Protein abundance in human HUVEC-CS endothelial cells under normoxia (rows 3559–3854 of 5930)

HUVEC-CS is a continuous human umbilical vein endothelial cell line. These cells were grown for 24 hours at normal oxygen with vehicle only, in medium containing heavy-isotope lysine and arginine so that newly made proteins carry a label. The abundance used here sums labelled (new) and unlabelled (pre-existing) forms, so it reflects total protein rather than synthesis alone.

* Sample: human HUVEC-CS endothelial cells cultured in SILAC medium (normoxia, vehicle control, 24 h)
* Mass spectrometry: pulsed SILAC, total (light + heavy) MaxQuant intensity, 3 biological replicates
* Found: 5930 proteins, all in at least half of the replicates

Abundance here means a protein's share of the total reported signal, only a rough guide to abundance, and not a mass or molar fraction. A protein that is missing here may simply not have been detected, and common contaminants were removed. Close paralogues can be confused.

IMP4 (U3 small nucleolar ribonucleoprotein protein IMP4): 7.4 ppm; CAMSAP1 (Calmodulin-regulated spectrin-associated protein 1): 7.4 ppm; TPMT (Thiopurine S-methyltransferase): 7.4 ppm; VTI1B (Vesicle transport through interaction with t-SNAREs homolog 1B): 7.4 ppm; RAI1 (Retinoic acid-induced protein 1): 7.4 ppm; RETREG3 (Reticulophagy regulator 3): 7.4 ppm; AGAP3 (Arf-GAP with GTPase, ANK repeat and PH domain-containing protein 3): 7.4 ppm; LRBA (Lipopolysaccharide-responsive and beige-like anchor protein): 7.3 ppm; VCPIP1 (Deubiquitinating protein VCPIP1): 7.3 ppm; MRPS25 (Small ribosomal subunit protein mS25): 7.3 ppm; GOLM1 (Golgi membrane protein 1): 7.3 ppm; KIF1C (Kinesin-like protein KIF1C): 7.3 ppm; CELF2 (CUGBP Elav-like family member 2): 7.3 ppm; ID1 (DNA-binding protein inhibitor ID-1): 7.3 ppm; FKBP9 (Peptidyl-prolyl cis-trans isomerase FKBP9): 7.3 ppm; NMRAL1 (NmrA-like family domain-containing protein 1): 7.3 ppm; PPIL3 (Peptidyl-prolyl cis-trans isomerase-like 3): 7.3 ppm.
SEC61B (Protein transport protein Sec61 subunit beta): 7.3 ppm; XPC (DNA repair protein complementing XP-C cells): 7.3 ppm; CHD1L (Chromodomain-helicase-DNA-binding protein 1-like): 7.3 ppm; PIN4 (Peptidyl-prolyl cis-trans isomerase NIMA-interacting 4): 7.3 ppm; MRPL22 (Large ribosomal subunit protein uL22m): 7.2 ppm; ALG5 (Dolichyl-phosphate beta-glucosyltransferase): 7.2 ppm; PRCC (Proline-rich protein PRCC): 7.2 ppm; STIM1 (Stromal interaction molecule 1): 7.2 ppm; NCK1 (SH2/SH3 adapter protein NCK1): 7.2 ppm; ENOSF1 (Mitochondrial enolase superfamily member 1): 7.2 ppm; DPH1 (2-(3-amino-3-carboxypropyl)histidine synthase subunit 1): 7.2 ppm; DPH5 (Diphthine methyl ester synthase): 7.2 ppm; ERI3 (ERI1 exoribonuclease 3): 7.2 ppm; PFKFB2 (6-phosphofructo-2-kinase/fructose-2,6-bisphosphatase 2): 7.2 ppm; EHBP1 (EH domain-binding protein 1): 7.2 ppm; NCKIPSD (NCK-interacting protein with SH3 domain): 7.2 ppm; ATG5 (Autophagy protein 5): 7.2 ppm.
ORC4 (Origin recognition complex subunit 4): 7.2 ppm; TOM1L2 (TOM1-like protein 2): 7.2 ppm; RABEP2 (Rab GTPase-binding effector protein 2): 7.2 ppm; NUDT16 (U8 snoRNA-decapping enzyme): 7.2 ppm; BCL2L13 (Bcl-2-like protein 13): 7.2 ppm; SPINT2 (Kunitz-type protease inhibitor 2): 7.1 ppm; RHOF (Rho-related GTP-binding protein RhoF): 7.1 ppm; RCOR1 (REST corepressor 1): 7.1 ppm; YES1 (Tyrosine-protein kinase Yes): 7.1 ppm; SNAPIN (SNARE-associated protein Snapin): 7.1 ppm; ZNFX1 (NFX1-type zinc finger-containing protein 1): 7.1 ppm; MGAT2 (Alpha-1,6-mannosyl-glycoprotein 2-beta-N-acetylglucosaminyltransferase): 7.1 ppm; ITPRID2 (Protein ITPRID2): 7.1 ppm; CTSZ (Cathepsin Z): 7.1 ppm; ALDH1L1 (Cytosolic 10-formyltetrahydrofolate dehydrogenase): 7.1 ppm; CUX1 (Homeobox protein cut-like 1): 7.1 ppm; NCAPH2 (Condensin-2 complex subunit H2): 7.1 ppm.
YIPF6 (Protein YIPF6): 7.1 ppm; PRR11 (Proline-rich protein 11): 7.1 ppm; F11R (Junctional adhesion molecule A): 7.1 ppm; RMDN3 (Regulator of microtubule dynamics protein 3): 7.1 ppm; DNAAF10 (Dynein axonemal assembly factor 10): 7 ppm; GNPAT (Dihydroxyacetone phosphate acyltransferase): 7 ppm; SEC11C (Signal peptidase complex catalytic subunit SEC11C): 7 ppm; PCF11 (Pre-mRNA cleavage complex 2 protein Pcf11): 7 ppm; ARMCX3 (Armadillo repeat-containing X-linked protein 3): 7 ppm; BCL2L12 (Bcl-2-like protein 12): 7 ppm; CDC42BPA (Serine/threonine-protein kinase MRCK alpha): 7 ppm; CDC34 (Ubiquitin-conjugating enzyme E2 R1): 7 ppm; TBC1D9B (TBC1 domain family member 9B): 7 ppm; DNMBP (Dynamin-binding protein): 7 ppm; UHRF2 (E3 ubiquitin-protein ligase UHRF2): 7 ppm; GLUL (Glutamine synthetase): 7 ppm; CYBA (Cytochrome b-245 light chain): 7 ppm.
MORC2 (ATPase MORC2): 7 ppm; KIF1B (Kinesin-like protein KIF1B): 7 ppm; KNL1 (Outer kinetochore KNL1 complex subunit KNL1): 7 ppm; GTF2E1 (General transcription factor IIE subunit 1): 7 ppm; XPO4 (Exportin-4): 7 ppm; CHURC1 (Protein Churchill): 7 ppm; PIGT (GPI-anchor transamidase component PIGT): 7 ppm; DNAJC19 (Mitochondrial import inner membrane translocase subunit TIM14): 7 ppm; WWC1 (Protein KIBRA): 7 ppm; MRPL58 (Large ribosomal subunit protein mL62): 7 ppm; LARP7 (La-related protein 7): 7 ppm; TMUB1 (Transmembrane and ubiquitin-like domain-containing protein 1): 6.9 ppm; DERA (Deoxyribose-phosphate aldolase): 6.9 ppm; TSR2 (Pre-rRNA-processing protein TSR2 homolog): 6.9 ppm; NCSTN (Nicastrin): 6.9 ppm; DERL2 (Derlin-2): 6.9 ppm; VPS26B (Vacuolar protein sorting-associated protein 26B): 6.9 ppm.
ABTB2 (Ankyrin repeat and BTB/POZ domain-containing protein 2): 6.9 ppm; MIA3 (Transport and Golgi organization protein 1 homolog): 6.9 ppm; TXNRD2 (Thioredoxin reductase 2, mitochondrial): 6.9 ppm; DCAF1 (DDB1- and CUL4-associated factor 1): 6.9 ppm; PTDSS2 (Phosphatidylserine synthase 2): 6.9 ppm; VRK1 (Serine/threonine-protein kinase VRK1): 6.9 ppm; TTC27 (Tetratricopeptide repeat protein 27): 6.8 ppm; ATP2C1 (Calcium-transporting ATPase type 2C member 1): 6.8 ppm; MRPL20 (Large ribosomal subunit protein bL20m): 6.8 ppm; MORC3 (MORC family CW-type zinc finger protein 3): 6.8 ppm; ZFHX3 (Zinc finger homeobox protein 3): 6.8 ppm; IPO8 (Importin-8): 6.8 ppm; SLC7A6 (Y+L amino acid transporter 2): 6.8 ppm; PSMG2 (Proteasome assembly chaperone 2): 6.8 ppm; EOGT (EGF domain-specific O-linked N-acetylglucosamine transferase): 6.8 ppm; ARL6IP4 (ADP-ribosylation factor-like protein 6-interacting protein 4): 6.8 ppm; PACS1 (Phosphofurin acidic cluster sorting protein 1): 6.8 ppm.
LSM6 (U6 snRNA-associated Sm-like protein LSm6): 6.8 ppm; RAB3D (Ras-related protein Rab-3D): 6.8 ppm; TRIM23 (E3 ubiquitin-protein ligase TRIM23): 6.8 ppm; CEP250 (Centrosome-associated protein CEP250): 6.8 ppm; POM121C (Nuclear envelope pore membrane protein POM 121C): 6.8 ppm; RAD51 (DNA repair protein RAD51 homolog 1): 6.8 ppm; FBXO7 (F-box only protein 7): 6.8 ppm; TRMT1 (tRNA (guanine(26)-N(2))-dimethyltransferase): 6.7 ppm; TOR4A (Torsin-4A): 6.7 ppm; UBE2L6 (Ubiquitin/ISG15-conjugating enzyme E2 L6): 6.7 ppm; DNAJB12 (DnaJ homolog subfamily B member 12): 6.7 ppm; PALS1 (Protein PALS1): 6.7 ppm; TRAPPC11 (Trafficking protein particle complex subunit 11): 6.7 ppm; PRMT7 (Protein arginine N-methyltransferase 7): 6.7 ppm; MED10 (Mediator of RNA polymerase II transcription subunit 10): 6.7 ppm; NELFCD (Negative elongation factor C/D): 6.7 ppm; MEX3D (RNA-binding protein MEX3D): 6.7 ppm.
PRKD2 (Serine/threonine-protein kinase D2): 6.7 ppm; EMC10 (ER membrane protein complex subunit 10): 6.7 ppm; POU2F1 (POU domain, class 2, transcription factor 1): 6.7 ppm; CDKN2AIP (CDKN2A-interacting protein): 6.7 ppm; MRPL40 (Large ribosomal subunit protein mL40): 6.7 ppm; ARAP1 (Arf-GAP with Rho-GAP domain, ANK repeat and PH domain-containing protein 1): 6.7 ppm; SPCS3 (Signal peptidase complex subunit 3): 6.7 ppm; GAMT (Guanidinoacetate N-methyltransferase): 6.7 ppm; MZT2B (Mitotic-spindle organizing protein 2B): 6.7 ppm; CDC42EP3 (Cdc42 effector protein 3): 6.7 ppm; VPS26C (Vacuolar protein sorting-associated protein 26C): 6.7 ppm; MMTAG2 (Multiple myeloma tumor-associated protein 2): 6.7 ppm; LGALSL (Galectin-related protein): 6.7 ppm; EMC4 (ER membrane protein complex subunit 4): 6.7 ppm; MON2 (Protein MON2 homolog): 6.7 ppm; RAD18 (E3 ubiquitin-protein ligase RAD18): 6.6 ppm; APOO (MICOS complex subunit MIC26): 6.6 ppm.
MED16 (Mediator of RNA polymerase II transcription subunit 16): 6.6 ppm; ATG9A (Autophagy-related protein 9A): 6.6 ppm; CALCOCO2 (Calcium-binding and coiled-coil domain-containing protein 2): 6.6 ppm; WDR91 (WD repeat-containing protein 91): 6.6 ppm; NUP42 (Nucleoporin NUP42): 6.6 ppm; TXN2 (Thioredoxin, mitochondrial): 6.6 ppm; CPS1 (Carbamoyl-phosphate synthase [ammonia], mitochondrial): 6.6 ppm; SPPL2A (Signal peptide peptidase-like 2A): 6.6 ppm; USP13 (Ubiquitin carboxyl-terminal hydrolase 13): 6.6 ppm; CFAP36 (Cilia- and flagella-associated protein 36): 6.6 ppm; SH2D4A (SH2 domain-containing protein 4A): 6.6 ppm; SPIN1 (Spindlin-1): 6.6 ppm; CARM1 (Histone-arginine methyltransferase CARM1): 6.6 ppm; ORC5 (Origin recognition complex subunit 5): 6.6 ppm; ASCC2 (Activating signal cointegrator 1 complex subunit 2): 6.5 ppm; ERRFI1 (ERBB receptor feedback inhibitor 1): 6.5 ppm; TRAF1 (TNF receptor-associated factor 1): 6.5 ppm.
MTMR6 (Phosphatidylinositol-3,5-bisphosphate 3-phosphatase MTMR6): 6.5 ppm; PLD3 (5'-3' exonuclease PLD3): 6.5 ppm; CITED4 (Cbp/p300-interacting transactivator 4): 6.5 ppm; MPHOSPH8 (M-phase phosphoprotein 8): 6.5 ppm; SURF2 (Surfeit locus protein 2): 6.5 ppm; GPRIN1 (G protein-regulated inducer of neurite outgrowth 1): 6.5 ppm; KNOP1 (Lysine-rich nucleolar protein 1): 6.5 ppm; TANC1 (Protein TANC1): 6.5 ppm; HIGD1A (HIG1 domain family member 1A, mitochondrial): 6.5 ppm; RNF7 (RING-box protein 2): 6.5 ppm; TJAP1 (Tight junction-associated protein 1): 6.5 ppm; HABP4 (Intracellular hyaluronan-binding protein 4): 6.4 ppm; NDE1 (Nuclear distribution protein nudE homolog 1): 6.4 ppm; NSMCE2 (E3 SUMO-protein ligase NSE2): 6.4 ppm; SCLY (Selenocysteine lyase): 6.4 ppm; VPS45 (Vacuolar protein sorting-associated protein 45): 6.4 ppm; CCDC134 (Coiled-coil domain-containing protein 134): 6.4 ppm.
SCAMP1 (Secretory carrier-associated membrane protein 1): 6.4 ppm; PAK1 (Serine/threonine-protein kinase PAK 1): 6.4 ppm; ANKRD40 (Ankyrin repeat domain-containing protein 40): 6.4 ppm; PLCG2 (1-phosphatidylinositol 4,5-bisphosphate phosphodiesterase gamma-2): 6.4 ppm; PHF3 (PHD finger protein 3): 6.4 ppm; PRORP (Mitochondrial ribonuclease P catalytic subunit): 6.4 ppm; KDM4B (Lysine-specific demethylase 4B): 6.4 ppm; GGH (Gamma-glutamyl hydrolase): 6.3 ppm; NSUN4 (5-cytosine rRNA methyltransferase NSUN4): 6.3 ppm; MTHFS (5-formyltetrahydrofolate cyclo-ligase): 6.3 ppm; HS1BP3 (HCLS1-binding protein 3): 6.3 ppm; NT5DC2 (5'-nucleotidase domain-containing protein 2): 6.3 ppm; COMMD6 (COMM domain-containing protein 6): 6.3 ppm; ACAP2 (Arf-GAP with coiled-coil, ANK repeat and PH domain-containing protein 2): 6.3 ppm; DAXX (Death domain-associated protein 6): 6.3 ppm; PIP5K1A (Phosphatidylinositol 4-phosphate 5-kinase type-1 alpha): 6.3 ppm; ACSF3 (Malonate--CoA ligase ACSF3, mitochondrial): 6.3 ppm.
PCM1 (Pericentriolar material 1 protein): 6.3 ppm; TEX264 (Testis-expressed protein 264): 6.3 ppm; GLE1 (mRNA export factor GLE1): 6.2 ppm; GLRX2 (Glutaredoxin-2, mitochondrial): 6.2 ppm; NRM (Nurim): 6.2 ppm; SLC12A7 (Solute carrier family 12 member 7): 6.2 ppm; BIRC2 (Baculoviral IAP repeat-containing protein 2): 6.2 ppm; GSDMD (Gasdermin-D): 6.2 ppm; AGTRAP (Type-1 angiotensin II receptor-associated protein): 6.2 ppm; MRTFB (Myocardin-related transcription factor B): 6.2 ppm; SYDE1 (Rho GTPase-activating protein SYDE1): 6.2 ppm; COG3 (Conserved oligomeric Golgi complex subunit 3): 6.2 ppm; AKAP8L (A-kinase anchor protein 8-like): 6.2 ppm; PHLDB1 (Pleckstrin homology-like domain family B member 1): 6.2 ppm; KDM5A (Lysine-specific demethylase 5A): 6.2 ppm; MASTL (Serine/threonine-protein kinase greatwall): 6.2 ppm; AAGAB (Alpha- and gamma-adaptin-binding protein p34): 6.2 ppm.
ZNF217 (Zinc finger protein 217): 6.2 ppm; GCLC (Glutamate--cysteine ligase catalytic subunit): 6.2 ppm; MCCC1 (Methylcrotonoyl-CoA carboxylase subunit alpha, mitochondrial): 6.2 ppm; GTPBP3 (5-taurinomethyluridine-[tRNA] synthase subunit GTPB3, mitochondrial): 6.2 ppm; GNB4 (Guanine nucleotide-binding protein subunit beta-4): 6.2 ppm; FBXO22 (F-box only protein 22): 6.2 ppm; PKP2 (Plakophilin-2): 6.2 ppm; EIF4G3 (Eukaryotic translation initiation factor 4 gamma 3): 6.2 ppm; MRPS18A (Large ribosomal subunit protein mL66): 6.2 ppm; HDAC7 (Histone deacetylase 7): 6.2 ppm; NDUFA4 (Cytochrome c oxidase subunit NDUFA4): 6.1 ppm; TRMT11 (tRNA (guanine(10)-N(2))-methyltransferase TRMT11): 6.1 ppm; POGZ (Pogo transposable element with ZNF domain): 6.1 ppm; ARHGEF5 (Rho guanine nucleotide exchange factor 5): 6.1 ppm; CPNE7 (Copine-7): 6.1 ppm; NDUFAF5 (Arginine-hydroxylase NDUFAF5, mitochondrial): 6.1 ppm; PIR (Pirin): 6.1 ppm.
S100A3 (Protein S100-A3): 6.1 ppm; GCC1 (GRIP and coiled-coil domain-containing protein 1): 6.1 ppm; POLR1D (DNA-directed RNA polymerases I and III subunit RPAC2): 6.1 ppm; ZBTB8OS (Protein archease): 6.1 ppm; CDCA5 (Sororin): 6.1 ppm; TWSG1 (Twisted gastrulation protein homolog 1): 6.1 ppm; SMYD4 (Protein-lysine N-methyltransferase SMYD4): 6 ppm; STX8 (Syntaxin-8): 6 ppm; TRIT1 (tRNA dimethylallyltransferase): 6 ppm; FBXO30 (F-box only protein 30): 6 ppm; KIAA1671 (Uncharacterized protein KIAA1671): 6 ppm; TRIM27 (Zinc finger protein RFP): 6 ppm; PIK3CA (Phosphatidylinositol 4,5-bisphosphate 3-kinase catalytic subunit alpha isoform): 6 ppm; NARS2 (Asparaginyl-tRNA synthetase): 6 ppm; C11orf54 (Ester hydrolase C11orf54): 6 ppm; MLST8 (Target of rapamycin complex subunit LST8): 6 ppm; GOLT1B (Vesicle transport protein GOT1B): 6 ppm.
SDE2 (Splicing regulator SDE2): 6 ppm; WAPL (Wings apart-like protein homolog): 6 ppm; ENDOG (Endonuclease G, mitochondrial): 6 ppm; PPOX (Protoporphyrinogen oxidase): 6 ppm; MBNL2 (Muscleblind-like protein 2): 6 ppm; HSD17B11 (Estradiol 17-beta-dehydrogenase 11): 6 ppm; TPBG (Trophoblast glycoprotein): 6 ppm; VPS11 (Vacuolar protein sorting-associated protein 11 homolog): 5.9 ppm; MTG2 (Mitochondrial ribosome-associated GTPase 2): 5.9 ppm; PAX2 (Paired box protein Pax-2): 5.9 ppm; GMIP (GEM-interacting protein): 5.9 ppm; TAP2 (Antigen peptide transporter 2): 5.9 ppm; SLFN11 (Schlafen family member 11): 5.9 ppm; VPS53 (Vacuolar protein sorting-associated protein 53 homolog): 5.9 ppm; POLE2 (DNA polymerase epsilon subunit 2): 5.9 ppm; EFL1 (Elongation factor-like GTPase 1): 5.9 ppm; RABGAP1 (Rab GTPase-activating protein 1): 5.9 ppm.
DNPH1 (5-hydroxymethyl-dUMP N-hydrolase): 5.9 ppm; DIS3L2 (DIS3-like exonuclease 2): 5.9 ppm; PAX8 (Paired box protein Pax-8): 5.9 ppm; AK3 (GTP:AMP phosphotransferase AK3, mitochondrial): 5.9 ppm; RWDD4 (RWD domain-containing protein 4): 5.9 ppm; MIS18A (Protein Mis18-alpha): 5.8 ppm; ERGIC1 (Endoplasmic reticulum-Golgi intermediate compartment protein 1): 5.8 ppm; FAH (Fumarylacetoacetase): 5.8 ppm; CENPB (Major centromere autoantigen B): 5.8 ppm; EPB41 (Protein 4.1): 5.8 ppm; FERMT1 (Fermitin family homolog 1): 5.8 ppm; APAF1 (Apoptotic protease-activating factor 1): 5.8 ppm; MRPS11 (Small ribosomal subunit protein uS11m): 5.8 ppm; DVL2 (Segment polarity protein dishevelled homolog DVL-2): 5.8 ppm; PACSIN3 (Protein kinase C and casein kinase substrate in neurons protein 3): 5.8 ppm; STK38 (Serine/threonine-protein kinase 38): 5.8 ppm; USP36 (Ubiquitin carboxyl-terminal hydrolase 36): 5.8 ppm.
FAM98C (Protein FAM98C): 5.8 ppm; MAP4K4 (Mitogen-activated protein kinase kinase kinase kinase 4): 5.8 ppm; NUCKS1 (Nuclear ubiquitous casein and cyclin-dependent kinase substrate 1): 5.8 ppm; ANKMY2 (Ankyrin repeat and MYND domain-containing protein 2): 5.8 ppm; GULP1 (PTB domain-containing engulfment adapter protein 1): 5.8 ppm; SAAL1 (Protein SAAL1): 5.8 ppm; CDC42EP4 (Cdc42 effector protein 4): 5.8 ppm; POTEI (POTE ankyrin domain family member I): 5.8 ppm; MICA (MHC class I polypeptide-related sequence A): 5.8 ppm; KMT2A (Histone-lysine N-methyltransferase 2A): 5.8 ppm; BCKDK (Branched-chain alpha-ketoacid dehydrogenase kinase): 5.7 ppm; RP2 (Protein XRP2): 5.7 ppm; TAF6 (Transcription initiation factor TFIID subunit 6): 5.7 ppm; WDR54 (WD repeat-containing protein 54): 5.7 ppm; FNBP1L (Formin-binding protein 1-like): 5.7 ppm; UBL7 (Ubiquitin-like protein 7): 5.7 ppm; SNF8 (Vacuolar-sorting protein SNF8): 5.7 ppm.
ARIH1 (E3 ubiquitin-protein ligase ARIH1): 5.7 ppm; PRKAB1 (5'-AMP-activated protein kinase subunit beta-1): 5.7 ppm; C2orf49 (Ashwin): 5.7 ppm; MYO3A (Myosin-IIIa): 5.7 ppm; BSDC1 (BSD domain-containing protein 1): 5.7 ppm; WASHC3 (WASH complex subunit 3): 5.7 ppm; RAP2B (Ras-related protein Rap-2b): 5.7 ppm.